## RAD50-interacting protein 1 (RINT1) in Homo sapiens (entries 1 to 185 of 371)

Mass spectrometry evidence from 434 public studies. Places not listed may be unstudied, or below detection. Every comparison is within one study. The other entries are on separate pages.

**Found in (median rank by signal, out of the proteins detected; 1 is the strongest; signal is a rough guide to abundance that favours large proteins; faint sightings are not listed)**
- HEK293T cells (Homo sapiens with Severe acute respiratory syndrome coronavirus 2); #1200 of 5200 (1 study)
- patient-derived tumoroids; #1300 of 6600 (1 study)
- anterior lens capsule; #1200 of 5500 (1 study)
- KM12 cells; #1800 of 6700 (1 study)
- proximal tubular epithelial cells; #1700 of 6400 (1 study)
- valve interstitial cells; #1900 of 7600 (1 study)
- OV231 cells; #1900 of 7200 (1 study)
- 1BR3-hTERT cells; #2000 of 7400 (1 study)
- fibroblasts (Homo sapiens with Human betaherpesvirus 5); #2000 of 6900 (1 study)
- UM-UC-3 cells; #1700 of 5200 (1 study)
- SK-BR-3 cells; #1600 of 4400 (2 studies, 690 to 2500)
- IMR-90 cells; #2100 of 7500 (1 study)
- HFFF2 cells (Homo sapiens with Human betaherpesvirus 5); #2200 of 6800 (1 study)
- OCI-Ly1 cells; #2400 of 7900 (1 study)
- ovarian clear cell carcinoma cells; #2200 of 6100 (1 study)
- THP-1 macrophages (Homo sapiens with Vaccinia virus); #2400 of 7200 (1 study)
- Huh7 cells (Homo sapiens with MERS coronavirus); #2400 of 6900 (1 study)
- mature monocyte-derived dendritic cells (Homo sapiens with human herpesvirus 2); #1800 of 3800 (1 study)
- N/TERT-1 keratinocytes; #2400 of 6900 (1 study)
- skeletal muscle; #2100 of 5100 (1 study)
- LM2 cells; #2600 of 7400 (1 study)
- HFFF2 cells; #2500 of 6700 (1 study)
- testis; #2300 of 5700 (1 study)
- induced hepatocytes; #2400 of 5900 (1 study)
- iPSC-derived neuronal cells; #2700 of 7600 (1 study)
- granulosa cells; #2100 of 4600 (1 study)
- DAOY cells; #2600 of 7000 (1 study)
- MRC-5 cells (Homo sapiens with Simian adenovirus Y25 with Severe acute respiratory syndrome coronavirus 2); #2400 of 5900 (1 study)
- MRC-5 cells; #2400 of 5900 (1 study)
- renal proximal tubular epithelial cells; #2800 of 7500 (1 study)
- fibroblasts (Homo sapiens with human cytomegalovirus); #2600 of 6600 (1 study)
- bone marrow mesenchymal stem cells; #2400 of 5500 (2 studies, 2000 to 2900)
- organotypic epidermis; #2700 of 6700 (1 study)
- MOLT-4 cells; #2600 of 6100 (1 study)
- urothelial cells; #2900 of 7500 (1 study)
- renal proximal tubular epithelial cells (Homo sapiens with BK polyomavirus); #2900 of 7500 (1 study)
- bone marrow mesenchymal progenitor cells; #2000 of 3500 (1 study)
- dermal microvascular endothelial cells; #2800 of 6700 (2 studies, 1300 to 4200)
- astrocytes; #2500 of 5600 (1 study)
- urothelial cells (Homo sapiens with BK polyomavirus); #3000 of 7500 (1 study)
- iPSC-derived neural cells; #3100 of 8300 (1 study)
- pericytes; #2800 of 6500 (1 study)
- Huh7 cells (Homo sapiens with Severe acute respiratory syndrome coronavirus 2); #3000 of 7600 (1 study)
- OV81.2 cells; #2900 of 7200 (1 study)
- MCF7 and T47D cells; #3000 of 7400 (1 study)
- HT-1080 cells; #3200 of 8500 (2 studies, 2500 to 4000)
- HaCaT cells (Homo sapiens with Human alphaherpesvirus 1); #2700 of 5800 (1 study)
- U937 cells; #2900 of 6800 (2 studies, 2600 to 3200)
- TT cells; #3200 of 8100 (1 study)
- NALM-6 cells; #3200 of 8100 (1 study)
- MDA-MB-231-LM2 cells; #2600 of 5600 (1 study)
- JeKo-1 cells; #2600 of 5500 (1 study)
- bone marrow mesenchymal stromal cells; #2700 of 5800 (1 study)
- osteosarcoma cells; #3000 of 7100 (1 study)
- osteoblasts; #3000 of 7100 (1 study)
- cardiac organoids; #2900 of 6600 (1 study)
- Huh7 cells (Homo sapiens with SARS coronavirus); #2900 of 6500 (1 study)
- cancer cell lines; #2900 of 6600 (1 study)
- midbrain organoids; #2900 of 6300 (1 study)
- astrocytes (Homo sapiens with Human immunodeficiency virus 1 with Severe acute respiratory syndrome coronavirus 2); #2700 of 5600 (1 study)
- HEK293T cells; #2900 of 6400 (25 studies, middle half 2500 to 3800)
- HFFF-TERT fibroblasts (Homo sapiens with Human betaherpesvirus 5); #3100 of 7000 (2 studies, 1900 to 4200)
- fibroblasts (Homo sapiens with Murine respirovirus); #3100 of 7300 (1 study)
- HFFF-TERT fibroblasts (Homo sapiens with human cytomegalovirus); #2800 of 5800 (1 study)
- embryonic stem cells; #3100 of 7200 (5 studies, 2900 to 4700)
- Panc 10.05 cells; #2700 of 5500 (1 study)
- 293T cells; #3200 of 7600 (1 study)
- peripheral blood mononuclear cells; #3000 of 6300 (3 studies, 2900 to 4200)
- bone marrow stromal stem cells; #2300 of 3700 (1 study)
- SEM cells; #3400 of 8100 (1 study)
- T47D cells; #2800 of 5700 (4 studies, 2100 to 4100)
- astrocytes (Homo sapiens with Severe acute respiratory syndrome coronavirus 2); #2800 of 5600 (1 study)
- NCI-H1975 cells; #3300 of 7900 (1 study)
- SaOS-2 cells; #2800 of 5400 (2 studies, 1700 to 3800)
- 293T cells (Homo sapiens with Severe acute respiratory syndrome coronavirus 2); #3300 of 7600 (1 study)
- RH36 cells; #2500 of 4300 (1 study)
- Caco-2 cells (Homo sapiens with Severe acute respiratory syndrome coronavirus 2); #3300 of 7400 (1 study)
- A2780 cells; #3300 of 7600 (2 studies, 1900 to 4800)
- fibroblasts; #3300 of 7300 (3 studies, 2400 to 4100)
- TIG-3 cells; #3100 of 6700 (1 study)
- HAP1 cells; #3200 of 7000 (7 studies, 2000 to 4800)
- NCI-H929 cells; #3600 of 8500 (1 study)
- Calu-3 cells; #3300 of 7400 (1 study)
- intestinal epithelial cell monolayers; #2900 of 5500 (1 study)
- synovial fibroblasts; #3000 of 6000 (1 study)
- giant cell tumor of bone cells; #3300 of 7000 (1 study)
- Calu-3 cells (Homo sapiens with Severe acute respiratory syndrome coronavirus 2); #3300 of 7400 (2 studies, 3100 to 3600)
- kidney tubulointerstitium; #3200 of 6800 (1 study)
- BT-549 cells; #3300 of 7000 (3 studies, 3100 to 4200)
- LNCaP AI cells; #3200 of 6700 (1 study)
- A549 cells (Homo sapiens with Simian adenovirus Y25 with Severe acute respiratory syndrome coronavirus 2); #3100 of 6400 (1 study)
- DKFZ-BT66 cells; #3000 of 5700 (1 study)
- Mast97 cells; #3600 of 8700 (1 study)
- THP-1 cells; #3100 of 6400 (3 studies, 2900 to 3700)
- HCT116 cells; #3200 of 6700 (15 studies, middle half 3000 to 3800)
- WM239A cells; #3300 of 7200 (1 study)
- THP-1 macrophages; #3100 of 6300 (2 studies, 2500 to 3700)
- SiHa cells (Homo sapiens with Human papillomavirus type 16); #2500 of 3900 (1 study)
- limbal epithelial stem cells; #2500 of 4100 (1 study)
- K562 cells; #3300 of 6900 (17 studies, middle half 2300 to 3600)
- blastocyst; #3000 of 5800 (1 study)
- Hs 578T cells; #3000 of 5600 (2 studies, 2700 to 3300)
- prostate cancer organoids; #3300 of 7100 (1 study)
- SW1463 cells; #3700 of 8600 (1 study)
- Flp-In T-REx 293 cells; #3600 of 8300 (1 study)
- LS180 cells; #4200 of 11000 (1 study)
- peripheral blood leukemia cells; #3000 of 5600 (2 studies, 2500 to 3500)
- SNU-C5 cells (Homo sapiens with Escherichia coli); #3800 of 9100 (1 study)
- umbilical vein endothelial cells; #3000 of 5600 (2 studies, 2200 to 3800)
- kidney tubular epithelial cells; #3800 of 9200 (1 study)
- SK-MEL-147 cells; #3600 of 8000 (1 study)
- articular chondrocytes; #3400 of 7200 (1 study)
- KBM-7 cells; #3500 of 7500 (1 study)
- D283 Med cells; #3900 of 9600 (1 study)
- Caco-2 cells; #3300 of 6800 (3 studies, 2700 to 4500)
- cultured cancer cells; #3700 of 8300 (1 study)
- SU.86.86 cells; #3600 of 7900 (1 study)
- cancer-associated fibroblasts; #3300 of 6700 (2 studies, 2500 to 4100)
- MIA PaCa-2 cells; #3400 of 6800 (5 studies, 3100 to 3900)
- sperm; #3200 of 6300 (2 studies, 2700 to 3800)
- SW480 cells; #3800 of 8500 (3 studies, 3700 to 4300)
- synovial membrane; #3400 of 7000 (1 study)
- MCF-7 cells; #3500 of 7100 (12 studies, middle half 3100 to 4300)
- iPSC-derived cortical neurons; #2800 of 4600 (1 study)
- hTERT RPE-1 cells; #3600 of 7800 (2 studies, 3200 to 4000)
- HaCaT cells; #3800 of 8400 (3 studies, 2700 to 5200)
- SNU-C5 cells; #3700 of 8000 (1 study)
- BT-20 cells; #3700 of 8100 (1 study)
- MM.1S cells; #3600 of 7600 (2 studies, 2900 to 4300)
- GSC456 glioblastoma stem cells; #3500 of 7000 (1 study)
- GP2d cells; #3300 of 6200 (1 study)
- HL-60 cells; #3100 of 5700 (3 studies, 2300 to 3200)
- BLM cells; #3600 of 7700 (1 study)
- HFF-1 cells (Homo sapiens with Human betaherpesvirus 5); #3000 of 5100 (1 study)
- mesenchymal stem cells; #3500 of 6900 (2 studies, 2000 to 5000)
- SW1990 cells; #3500 of 7000 (1 study)
- pericytes (Homo sapiens with Human immunodeficiency virus 1 with Severe acute respiratory syndrome coronavirus 2); #3400 of 6500 (1 study)
- Ishikawa cells; #3500 of 6800 (1 study)
- hepatic stellate cells; #3400 of 6400 (1 study)
- dermal fibroblasts; #3300 of 6200 (4 studies, 1300 to 4300)
- mesangial cells; #3500 of 6800 (1 study)
- MDA-MB-231 cells; #3400 of 6400 (13 studies, middle half 3100 to 4400)
- KCNR cells; #3900 of 8700 (1 study)
- HMy2.C1R cells; #3700 of 7700 (1 study)
- SH-SY5Y cells; #3700 of 7500 (11 studies, middle half 2800 to 4400)
- DLD-1 cells; #4000 of 8900 (3 studies, 3900 to 5700)
- JJN-3 cells; #3900 of 8400 (1 study)
- iPSC-derived endothelial cells; #3500 of 6700 (1 study)
- pancreatic tumor; #3900 of 8200 (2 studies, 3200 to 4600)
- HFFF-TERT fibroblasts; #3500 of 6900 (2 studies, 3100 to 4000)
- iPSC-derived microglia; #3500 of 6700 (2 studies, 2100 to 4900)
- HFFF-TERT fibroblasts (Homo sapiens with Vaccinia virus); #3600 of 6900 (2 studies, 3200 to 4000)
- LS1034 cells; #3800 of 7900 (1 study)
- K029A cells; #3500 of 6600 (1 study)
- U1 cells (Homo sapiens with Human immunodeficiency virus 1); #3400 of 6400 (1 study)
- SUM159PT cells; #3200 of 5600 (5 studies, 2700 to 4000)
- KYSE-270 cells; #3900 of 8300 (1 study)
- retinal pigment epithelium; #3600 of 7100 (1 study)
- A673 cells; #3400 of 6300 (1 study)
- Huh7 cells; #3700 of 7500 (8 studies, middle half 3000 to 4500)
- Ewing sarcoma xenograft tumors (Homo sapiens with Mus musculus); #3300 of 5600 (1 study)
- glioma stem cells; #4000 of 8500 (2 studies)
- pericytes (Homo sapiens with Severe acute respiratory syndrome coronavirus 2); #3500 of 6500 (1 study)
- GAMG cells; #3600 of 7000 (2 studies, 3200 to 4100)
- skin organoid epidermis; #3700 of 7100 (1 study)
- U2OS cells; #3700 of 7000 (6 studies, 1500 to 4600)
- skin-derived mast cells; #2800 of 4100 (1 study)
- EGI-1 cells; #3300 of 5800 (1 study)
- OVCAR-3 cells; #4100 of 8700 (2 studies, 2800 to 5400)
- NCI-H2030 cells; #3500 of 6200 (1 study)
- HCCLM3 cells; #3400 of 5800 (1 study)
- MAST109 cells; #4200 of 8700 (1 study)
- A549 cells (Homo sapiens with Human adenovirus C serotype 5); #3300 of 5600 (1 study)
- Ramos cells; #3700 of 6700 (2 studies, 3200 to 4200)
- BT-474 cells; #3400 of 5800 (4 studies, 2100 to 4900)
- iPSC-derived neurons; #4000 of 8100 (3 studies, 3100 to 5500)
- kidney cortex; #3500 of 6200 (1 study)
- liver spheroids; #3500 of 5900 (1 study)
- melanoma; #3900 of 7300 (1 study)
- RKO cells; #3900 of 7300 (3 studies, 3300 to 4500)
- foreskin fibroblasts; #3900 of 7200 (1 study)
- MEL202 R625G-DEG cells; #4000 of 7900 (1 study)
- monocyte-derived macrophages; #3400 of 5700 (3 studies, 1800 to 3900)
- white matter; #3800 of 6900 (1 study)
- iPSC-derived macrophages; #4400 of 9100 (1 study)